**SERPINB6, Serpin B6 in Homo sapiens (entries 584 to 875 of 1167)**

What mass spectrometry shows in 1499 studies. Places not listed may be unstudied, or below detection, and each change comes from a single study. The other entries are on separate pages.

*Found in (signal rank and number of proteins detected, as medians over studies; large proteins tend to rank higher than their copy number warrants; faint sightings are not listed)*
• hESC-derived organoids [#1500 of 7200 (1 study)]
• LN-229 cells [#970 of 2900 (1 study)]
• surgical drain fluid [#750 of 1700 (1 study)]
• saliva (microbial community with Homo sapiens) [#640 of 1200 (2 studies, 600 to 690)]
• SCC13 cells [#1200 of 4400 (1 study)]
• tumor interstitial fluid [#870 of 2200 (1 study)]
• Caki-2 cells [#1000 of 3300 (1 study)]
• CHP-212 cells [#800 of 1900 (1 study)]
• WM-266-4 cells [#910 of 2500 (1 study)]
• hippocampus [#1200 of 4200 (3 studies, 1100 to 1700)]
• SK-N-BE(2) cells [#1500 of 6600 (2 studies, 840 to 2100)]
• H1792 cells [#1000 of 2900 (1 study)]
• induced regulatory T cells [#1100 of 3500 (1 study)]
• SK-MEL-147 cells [#1700 of 8000 (1 study)]
• NCH82 cells [#950 of 2600 (1 study)]
• U937 cells [#1400 of 5400 (6 studies, 1300 to 1500)]
• OCI-AML3 cells [#1200 of 4300 (3 studies, 1200 to 1400)]
• NCI-H1650 cells [#1100 of 3300 (1 study)]
• Huh7 xenograft tumor (Homo sapiens with Mus musculus) [#1200 of 4400 (1 study)]
• SW1710 cells [#950 of 2500 (1 study)]
• CHLA-266 cells [#990 of 2700 (1 study)]
• type 2 skeletal muscle fibers [#820 of 1900 (1 study)]
• A549 cells (Homo sapiens with Severe acute respiratory syndrome coronavirus 2) [#1200 of 4100 (4 studies, 620 to 1900)]
• pancreatic ductal adenocarcinoma cells [#720 of 1400 (1 study)]
• outer annulus fibrosus [#740 of 1500 (1 study)]
• limbal epithelial stem cells [#1200 of 4100 (1 study)]
• dorsolateral prefrontal cortex [#1000 of 2800 (1 study)]
• Calu-3 cells [#1700 of 7400 (2 studies, 560 to 2800)]
• drain fluid [#740 of 1500 (1 study)]
• NP/inner annulus fibrosus [#610 of 990 (1 study)]
• H4 cells [#1400 of 5100 (1 study)]
• anus [#980 of 2600 (1 study)]
• blood serum [#610 of 980 (2 studies, 350 to 870)]
• HEK293T cells [#1400 of 5500 (42 studies, middle half 1100 to 2000)]
• MDA-MB-231-LM2 cells [#1500 of 5600 (1 study)]
• T-ALL cells [#1700 of 7500 (1 study)]
• NALM-6 cells [#1800 of 8100 (1 study)]
• SW480 and SW620 cells [#1200 of 3700 (1 study)]
• T cells [#1200 of 3900 (6 studies, 1000 to 2400)]
• pancreatic cancer cells [#1600 of 6300 (3 studies, 980 to 2400)]
• BT-549 cells [#1500 of 5900 (4 studies, 510 to 1900)]
• metastatic tumor [#900 of 2100 (1 study)]
• epidermis [#760 of 1400 (2 studies, 570 to 940)]
• dentate gyrus [#1400 of 4900 (1 study)]
• intestine [#970 of 2400 (2 studies, 700 to 1200)]
• 143B cells [#1300 of 4500 (1 study)]
• TEX cells [#1600 of 6800 (1 study)]
• kidney tubules [#1400 of 5000 (1 study)]
• VL-17A cells [#1600 of 6100 (1 study)]
• intervertebral disc (Homo sapiens with Mycobacterium tuberculosis) [#760 of 1400 (1 study)]
• DLD-1 cells [#1300 of 4200 (8 studies, middle half 1200 to 1400)]
• SF188 cells [#1100 of 2800 (1 study)]
• head and neck squamous cell carcinoma tumor [#2000 of 9200 (1 study)]
• prostate cancer cells [#1400 of 4500 (4 studies, 490 to 3500)]
• pelvis bone marrow [#1500 of 5500 (1 study)]
• 3D bone model [#1200 of 3300 (1 study)]
• Caco-2 cells [#1400 of 4900 (6 studies, 340 to 2400)]
• MCF7-TR cells [#1200 of 3100 (1 study)]
• induced hepatocytes [#1600 of 5900 (1 study)]
• alveolar type 2 epithelial cells [#1100 of 2600 (1 study)]
• MM6 cells [#1600 of 5900 (1 study)]
• BT12 cells [#1000 of 2400 (1 study)]
• IGROV1 cells [#1500 of 5200 (1 study)]
• sural nerve [#640 of 920 (1 study)]
• nasal mucosa [#1300 of 4000 (1 study)]
• QH cells [#1300 of 3500 (1 study)]
• NT2-D1 cells [#1500 of 4800 (1 study)]
• adipose-derived stem cells [#1200 of 3100 (1 study)]
• brainstem organoids [#1200 of 3000 (1 study)]
• entorhinal cortex [#1500 of 4800 (1 study)]
• lymph node perfusate [#820 of 1500 (1 study)]
• H1975 cells [#1200 of 3000 (1 study)]
• MCF7 and T47D cells [#1800 of 7400 (1 study)]
• RT-112 cells [#1100 of 2600 (2 studies, 940 to 1200)]
• pancreatic stellate cells [#1100 of 2800 (2 studies, 460 to 1800)]
• distal colon [#850 of 1600 (1 study)]
• HK-2 cells (Homo sapiens with Severe acute respiratory syndrome coronavirus 2) [#1400 of 4300 (1 study)]
• MM.1S cells [#1700 of 6400 (6 studies, 1200 to 2400)]
• high-grade glioma [#1300 of 3500 (2 studies, 380 to 2200)]
• bile [#980 of 2000 (2 studies, 700 to 1300)]
• OE33 cells [#1500 of 4600 (2 studies, 1400 to 1600)]
• LOUCY cells [#1300 of 3600 (1 study)]
• RD cells (Homo sapiens with Enterovirus A71) [#1100 of 2600 (1 study)]
• HGEK-16 gingival keratinocytes (Homo sapiens with Aggregatibacter actinomycetemcomitans) [#1300 of 3300 (1 study)]
• gingival crevicular fluid (Homo sapiens with microbial community) [#1100 of 2500 (1 study)]
• KM12C cells [#1800 of 6800 (1 study)]
• proximal colon [#860 of 1600 (1 study)]
• regulatory T cells [#1200 of 3100 (1 study)]
• interventricular septum [#1600 of 5400 (1 study)]
• midbrain organoids [#1700 of 6300 (1 study)]
• intervertebral disc [#820 of 1400 (1 study)]
• HEL92.1.7 cells [#1700 of 5800 (1 study)]
• RD cells [#1900 of 7700 (2 studies, 1300 to 2600)]
• Expi293F cells [#1300 of 3400 (1 study)]
• U2OS cells [#1600 of 5200 (16 studies, middle half 1500 to 2000)]
• C-33 A cells [#820 of 1400 (1 study)]
• telencephalic organoids [#1700 of 5900 (1 study)]
• Huh7 cells [#1900 of 7300 (10 studies, middle half 1600 to 2200)]
• pheochromocytoma cells [#1400 of 3600 (1 study)]
• HEK293T cells (Homo sapiens with Severe acute respiratory syndrome coronavirus 2) [#1700 of 5200 (1 study)]
• ML-2 cells [#1800 of 5800 (1 study)]
• blood [#1000 of 2100 (2 studies, 340 to 1800)]
• KM12SM cells [#1900 of 6700 (1 study)]
• temporal cortex [#1600 of 4800 (2 studies, 1300 to 2000)]
• iPSC-derived cortical neurons [#1700 of 5500 (2 studies, 1200 to 2200)]
• Caco-2 cells (Homo sapiens with Severe acute respiratory syndrome coronavirus 2) [#1700 of 5100 (4 studies, 780 to 2500)]
• SUIT-2 cells [#1100 of 2300 (2 studies)]
• liver spheroids [#1800 of 5900 (1 study)]
• THP-1 cells (Homo sapiens with Semliki Forest virus) [#1600 of 4900 (1 study)]
• SK-N-BE(2)-C cells [#1600 of 4700 (1 study)]
• aqueous humor [#920 of 1500 (2 studies, 740 to 1100)]
• dermal microvascular endothelial cells [#1900 of 6700 (2 studies, 740 to 3100)]
• THP-1 cells [#1700 of 5100 (15 studies, middle half 1500 to 2100)]
• THP-1 macrophages [#1700 of 4900 (7 studies, 1300 to 2600)]
• CuFi-5 cells [#1400 of 3700 (1 study)]
• CA1 region of hippocampus [#1700 of 5300 (1 study)]
• MFM223 and MDA-MB-231 cells [#2000 of 6900 (1 study)]
• HGEK-16 gingival keratinocytes (Homo sapiens with Aggregatibacter aphrophilus with Aggregatibacter actinomycetemcomitans) [#1400 of 3300 (1 study)]
• SNU-C5 cells (Homo sapiens with Escherichia coli) [#2300 of 9100 (1 study)]
• frontal cortex [#1500 of 3700 (4 studies, 860 to 2000)]
• kidney organoids [#1500 of 3800 (2 studies, 1100 to 1900)]
• circulating osteoprogenitor cells [#1300 of 2900 (1 study)]
• Jurkat cells [#2300 of 8400 (3 studies, 2000 to 4300)]
• amnion [#1100 of 2100 (1 study)]
• neuroblastoma cells [#1600 of 3800 (1 study)]
• iPSC-derived cardioids [#1700 of 4600 (1 study)]
• epithelial cells [#1400 of 2900 (1 study)]
• Mono-Mac-6 cells [#2000 of 6000 (1 study)]
• LGG275 astrocytoma cells [#1900 of 5300 (1 study)]
• 1BR3-hTERT cells [#2200 of 7400 (1 study)]
• ABC-1 cells [#1500 of 3300 (1 study)]
• melanoma tumor [#1400 of 2700 (1 study)]
• iPSC-derived cardiac cells [#2200 of 6800 (1 study)]
• HGEK-16 gingival keratinocytes (Homo sapiens with Aggregatibacter aphrophilus) [#1500 of 3300 (1 study)]
• mural thrombus [#1100 of 1700 (1 study)]
• stem cell-derived cerebral organoids [#1900 of 5600 (1 study)]
• bone marrow plasma cells [#1800 of 4900 (2 studies, 1400 to 2300)]
• HEL cells [#1900 of 5500 (1 study)]
• iris [#1400 of 2800 (1 study)]
• bile duct [#1400 of 2800 (2 studies, 560 to 2200)]
• fibroblasts (Homo sapiens with Human betaherpesvirus 5) [#2200 of 6900 (1 study)]
• hepatocytes [#1600 of 3500 (7 studies, 1200 to 3300)]
• HGEK-16 gingival keratinocytes [#1500 of 3100 (1 study)]
• BJ fibroblasts [#1300 of 2500 (1 study)]
• differentiated neural progenitor cells [#2100 of 5900 (1 study)]
• PEER cells [#1600 of 3400 (1 study)]
• HL-60 cells [#1900 of 4800 (2 studies, 1600 to 2200)]
• skeletal muscle myotubes [#1600 of 3400 (2 studies, 1000 to 2200)]
• oral squamous cell carcinoma tissue [#1100 of 1700 (1 study)]
• tumor-associated macrophages [#1900 of 4700 (2 studies, 230 to 3500)]
• amniotic fluid cells [#1100 of 1800 (3 studies, 430 to 1500)]
• MDA-MB-435 cells [#1200 of 2000 (1 study)]
• THP-1 macrophages (Homo sapiens with Vaccinia virus) [#2300 of 7200 (1 study)]
• Huh7 cells (Homo sapiens with SARS coronavirus) [#2200 of 6500 (1 study)]
• hepatocyte spheroids [#1600 of 3200 (3 studies, 1500 to 1900)]
• epidermal keratinocytes [#1400 of 2600 (2 studies, 800 to 2000)]
• SK-N-BE(2) cells (Homo sapiens with Human alphaherpesvirus 3) [#2100 of 5600 (1 study)]
• embryoid bodies [#2400 of 7200 (1 study)]
• hippocampal graft (Homo sapiens with Mus musculus) [#2400 of 7600 (1 study)]
• ovarian clear cell carcinoma cells [#2200 of 6100 (1 study)]
• decidua [#1200 of 1900 (1 study)]
• MO3.13 cells [#1600 of 3200 (1 study)]
• NUGC cells [#1400 of 2200 (1 study)]
• HCT-15 cells [#2200 of 5900 (2 studies, 1900 to 2500)]
• U1 cells (Homo sapiens with Human immunodeficiency virus 1) [#2300 of 6400 (1 study)]
• OCI-AML2 cells [#2100 of 5200 (2 studies, 1600 to 2500)]
• BT-20 cells [#2200 of 6000 (2 studies, 1400 to 3100)]
• breast cell lines [#1400 of 2300 (1 study)]
• BeWo b30 cells [#1900 of 4000 (1 study)]
• CD4+ CAR-T cells [#2100 of 5100 (1 study)]
• TT cells [#2600 of 8100 (1 study)]
• neural progenitor cells [#2200 of 5700 (1 study)]
• frontal lobe [#1600 of 3000 (1 study)]
• induced pluripotent stem cells [#2600 of 7700 (14 studies, middle half 1800 to 3400)]
• HPDE cells [#1500 of 2500 (1 study)]
• activated CD4+ T cells [#1800 of 3400 (1 study)]
• glioblastoma primary cells [#1700 of 3200 (1 study)]
• NCI-H292 cells [#2300 of 6000 (1 study)]
• occipital artery [#2000 of 4200 (1 study)]
• SKM-1 cells [#2400 of 6000 (1 study)]
• Huh7 cells (Homo sapiens with MERS coronavirus) [#2600 of 6900 (1 study)]
• NCI-H23 cells [#2300 of 5400 (2 studies, 1300 to 3400)]
• perirhinal cortex [#2200 of 4900 (1 study)]
• Burkitt lymphoma tumor [#2200 of 4900 (1 study)]
• PLB-985 cells [#2500 of 5900 (1 study)]
• diffuse intrinsic pontine glioma cells [#1600 of 2600 (1 study)]
• HFE145 cells [#1600 of 2400 (1 study)]
• K029A cells [#2700 of 6600 (1 study)]
• ChiPS4 cells [#2000 of 3900 (1 study)]
• EBC-1 cells [#2300 of 5000 (2 studies, 1500 to 3100)]
• trophoblast stem cells [#2400 of 5200 (2 studies, 1300 to 3400)]
• THP-1 cells (Homo sapiens with Mycobacterium marinum) [#1800 of 3100 (1 study)]
• iPSC-derived neural cells [#3000 of 8300 (1 study)]
• temporal artery [#2100 of 4200 (1 study)]
• myospheres [#1700 of 2500 (1 study)]
• medulla oblongata [#1800 of 2900 (1 study)]
• OVCAR-3 cells [#3100 of 8700 (2 studies, 1100 to 5100)]
• imBMEP-A cells [#2000 of 3500 (1 study)]
• pluripotent stem cells [#2500 of 5600 (1 study)]
• neural stem cells [#3200 of 8400 (2 studies, 3100 to 3200)]
• Ewing sarcoma cells [#3000 of 7300 (1 study)]
• sensorimotor cortex [#2000 of 3200 (1 study)]
• HK-2 cells [#2400 of 4600 (2 studies, 1900 to 2900)]
• double-positive cells [#2700 of 5800 (1 study)]
• H1944 cells [#1800 of 2700 (1 study)]
• lymphoma cell lines [#3400 of 9100 (1 study)]
• NLF cells [#2100 of 3600 (1 study)]
• 293T cells [#2600 of 5400 (2 studies, 2000 to 3200)]
• HSMM-C3 cells [#2300 of 4100 (1 study)]
• SK-BR-3 cells [#2700 of 5600 (1 study)]
• OV231 cells [#3100 of 7200 (1 study)]
• induced neurons [#3200 of 7600 (3 studies, 1700 to 3500)]
• Flp-In T-REx 293 cells [#3300 of 8300 (1 study)]
• 293T cells (Homo sapiens with Severe acute respiratory syndrome coronavirus 2) [#3200 of 7600 (1 study)]
• RPMI-8226 cells [#2900 of 6200 (2 studies, 1100 to 4700)]
• Huh7 cells (Homo sapiens with Severe acute respiratory syndrome coronavirus 2) [#2900 of 5900 (2 studies, 2200 to 3600)]
• NBL-S cells [#2300 of 3900 (1 study)]
• CHME3 cells [#2300 of 3800 (1 study)]
• KYSE-270 cells [#3500 of 8300 (1 study)]
• neurons [#2900 of 5800 (1 study)]
• iPSC-derived cardiomyocyte differentiation culture [#2600 of 4400 (1 study)]
• H9 embryonic stem cells [#2700 of 4600 (1 study)]
• temporal lobe [#2500 of 3800 (1 study)]
• embryonic stem cells [#3500 of 7200 (5 studies, 1200 to 4600)]
• KCNR cells [#3800 of 8700 (1 study)]
• meibomian gland carcinoma cells [#2500 of 3800 (1 study)]
• SU.86.86 cells [#3800 of 7900 (1 study)]
• JeKo-1 cells [#3300 of 5500 (1 study)]
• ERα-CALUX cells [#3100 of 4700 (1 study)]
• SK-MEL-239 cells [#3100 of 4700 (1 study)]
• N/TERT-1 keratinocytes [#3800 of 6900 (1 study)]
• PEO1 cells [#3800 of 6300 (1 study)]
• iPSC-derived midbrain progenitor cells [#3900 of 6700 (1 study)]
• SIG-M5 cells [#3700 of 5800 (1 study)]
• TIG-3 cells [#4000 of 6700 (1 study)]
• EOL-1 cells [#3800 of 5900 (1 study)]
• iPSC-derived neuronal cells [#4400 of 7600 (1 study)]
• COR-L24 cells [#4800 of 8500 (1 study)]
• MAST109 cells [#4900 of 8700 (1 study)]
• iPSC-derived neurons [#4400 of 6900 (3 studies, 3500 to 4600)]
• Mast97 cells [#6000 of 8700 (1 study)]

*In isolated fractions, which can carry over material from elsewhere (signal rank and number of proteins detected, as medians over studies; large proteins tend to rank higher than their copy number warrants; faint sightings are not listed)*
• dental calculus, insoluble fraction (microbial community with Homo sapiens) [#16 of 290 (1 study)]
• wastewater, soluble fraction (Homo sapiens with Sus scrofa with Gallus gallus with Bos taurus with Rattus norvegicus with Mus musculus) [#27 of 620 (1 study)]
• PLB-985 cells, extracellular vesicles [#67 of 1500 (1 study)]
• PLB-985 cells, extracellular vesicles (Homo sapiens with Aspergillus fumigatus) [#70 of 1500 (1 study)]
• MIA PaCa-2 cells, soluble fraction [#88 of 2000 (1 study)]
• hippocampus, lysis buffer extract [#130 of 4300 (1 study)]
• fibroblasts, cytosol [#210 of 6100 (1 study)]
• A549 cells, late endosomes (Homo sapiens with Influenza A virus) [#240 of 7200 (1 study)]
• fibroblasts, cytosol (Homo sapiens with Murine respirovirus) [#220 of 5900 (1 study)]
• endometrial stromal cells, culture medium [#76 of 620 (1 study)]
• LS1034 cells, culture medium [#240 of 5700 (1 study)]
• engineered vascular tissue, soluble extract [#310 of 8100 (1 study)]
• nasal epithelial cells, mucus [#220 of 4000 (1 study)]
• HUVEC, culture medium [#200 of 3100 (1 study)]
• bronchial epithelial cells, mucus [#230 of 4000 (1 study)]
• hippocampus, RIPA buffer extract [#230 of 4200 (1 study)]
• HT-29 cells, culture medium [#180 of 2200 (1 study)]
• LoVo cells, culture medium [#180 of 2100 (1 study)]
• MDA-MB-231 cells, perchloric acid-soluble fraction [#96 of 540 (1 study)]
• seminal plasma, extracellular vesicles [#210 of 2200 (1 study)]
• pancreatic cancer cell lines, culture medium [#240 of 2900 (2 studies, 170 to 310)]
• HaCaT cells, culture medium [#140 of 890 (2 studies, 110 to 160)]
• retina, lysis buffer extract [#300 of 4400 (1 study)]
• MDA-MB-231 cells, cytosol [#300 of 4200 (1 study)]
• RKO cells, culture medium [#220 of 2200 (1 study)]
• MDA-MB-231 cells, sheddome supernatant [#220 of 2100 (1 study)]
• myotubes, culture medium [#240 of 2500 (1 study)]
• bronchoalveolar lavage fluid, depleted of abundant proteins [#170 of 1200 (2 studies, 150 to 180)]
• cancer-associated fibroblasts, culture medium [#310 of 4100 (1 study)]
• colorectal cancer cell lines, culture medium [#310 of 4100 (1 study)]
• HPDE cells, culture medium [#220 of 2000 (1 study)]
• engineered vascular tissue, ECM-enriched extract (guanidine) [#450 of 7800 (1 study)]
• lung cancer cell lines, culture medium [#330 of 4100 (1 study)]
• adipocytes, culture medium [#200 of 1600 (1 study)]
• placenta, culture medium [#110 of 490 (1 study)]
• colorectal cancer organoids, culture medium [#320 of 3700 (1 study)]
• SW480 cells, culture medium [#330 of 3700 (2 studies, 300 to 360)]
• IMR-90 cells, lysosomes [#200 of 1300 (1 study)]
• H1703 cells, culture medium [#180 of 1100 (1 study)]
• lung, soluble fraction [#260 of 2300 (1 study)]
• MHCC97L cells, culture medium [#190 of 1100 (1 study)]
• bone marrow mesenchymal stromal cells, culture medium [#250 of 1900 (1 study)]
• HEK293F cells, cytoplasm [#430 of 5700 (1 study)]
• pancreatic ductal adenocarcinoma cells, secretome [#320 of 3100 (1 study)]
• dental pulp stem cells, culture medium [#290 of 2300 (1 study)]
• foreskin fibroblasts, cytoplasm [#460 of 5900 (1 study)]
• mesenchymal stromal cells, extracellular vesicles [#280 of 2200 (1 study)]
• adipose-derived mesenchymal stromal cells, culture medium [#180 of 880 (3 studies, 150 to 590)]
• retina, RIPA buffer extract [#420 of 4600 (1 study)]
• urine, extracellular vesicles [#230 of 1300 (2 studies, 200 to 260)]
• bronchial epithelial cells, apical secretome [#140 of 500 (1 study)]